Small ribosomal subunit protein bS16m (MRPS16), Bos taurus

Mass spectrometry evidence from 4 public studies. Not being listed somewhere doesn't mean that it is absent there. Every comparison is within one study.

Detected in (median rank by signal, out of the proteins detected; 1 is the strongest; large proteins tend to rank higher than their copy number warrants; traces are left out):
- soft palate epithelial cells (Bos taurus with Foot-and-mouth disease virus) | rank 1100 of 2400 (1 study)
- kidney | rank 2400 of 5200 (1 study)
- myoblasts | rank 2800 of 4800 (1 study)

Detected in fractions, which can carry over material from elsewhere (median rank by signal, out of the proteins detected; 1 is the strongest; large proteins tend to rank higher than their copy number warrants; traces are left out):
- heart, mitochondria | rank 920 of 3500 (1 study)